**Oryza sativa RIC1, Ras-related protein RIC1**

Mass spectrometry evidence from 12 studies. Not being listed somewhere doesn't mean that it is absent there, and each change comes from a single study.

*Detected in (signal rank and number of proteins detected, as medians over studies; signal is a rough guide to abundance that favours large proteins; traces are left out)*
  seed  #290 of 6000 (1 study)
  seedling  #290 of 4200 (1 study)
  leaf  #420 of 6800 (6 studies, 170 to 1400)
  leaf (Oryza sativa with Magnaporthe oryzae)  #310 of 2300 (1 study)
  shoot  #450 of 4300 (1 study)
  shoot (Oryza sativa with Rhizoctonia solani)  #500 of 4300 (1 study)
  anther  #560 of 1700 (1 study)
  cultured cells  #600 of 1900 (1 study)
  leaf (Oryza sativa with Schizotetranychus oryzae)  #340 of 510 (1 study)

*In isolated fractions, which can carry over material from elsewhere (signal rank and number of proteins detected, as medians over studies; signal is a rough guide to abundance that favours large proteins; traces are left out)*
  shoot, extracellular vesicles  #200 of 3900 (1 study)
  shoot, extracellular vesicles (Oryza sativa with Rhizoctonia solani)  #210 of 3300 (1 study)
  mature grain, starch granules  #170 of 1200 (1 study)

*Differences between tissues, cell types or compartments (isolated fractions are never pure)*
  seed vs leaf — Oryza sativa — 2.2-fold higher (n=3)